== Caenorhabditis elegans CELE_W02D3.12, Succinate dehydrogenase assembly factor 4, mitochondrial ==

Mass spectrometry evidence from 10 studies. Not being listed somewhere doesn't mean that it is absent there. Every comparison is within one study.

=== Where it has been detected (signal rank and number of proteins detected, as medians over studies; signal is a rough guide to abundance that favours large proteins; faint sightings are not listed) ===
- whole organism  #2200 of 4100 (4 studies, 1200 to 3500)
- whole body  #2600 of 5100 (3 studies, 1200 to 2700)
- whole animal  #2800 of 5200 (2 studies, 2500 to 3100)

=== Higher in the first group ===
- soluble fraction of lysate from non-synchronized hsp-17 deletion Caenorhabditis elegans heated at 37 °C | added Sip1 vs no added chaperone | 1.6-fold (n=4)
- whole adult C. elegans worms | daf-2(e1370) vs wild type, both at day 15 of adulthood | 1.8-fold (n=4)

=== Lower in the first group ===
- whole adult C. elegans worms | day 15 vs day 1 of adulthood, wild type | 1.6-fold (n=4)
- whole adult Caenorhabditis elegans worms fed E. coli HT115 | adult day 12 vs adult day 2, both control RNAi | 1.7-fold (n=5)